SOD1 (Superoxide dismutase) in Oryctolagus cuniculus

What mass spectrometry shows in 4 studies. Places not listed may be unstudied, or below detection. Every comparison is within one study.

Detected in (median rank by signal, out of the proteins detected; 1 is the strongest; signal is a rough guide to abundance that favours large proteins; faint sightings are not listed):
liver | rank 160 of 800 (2 studies, 120 to 190)
heart left ventricle | rank 610 of 4300 (1 study)
seminal plasma | rank 240 of 460 (1 study)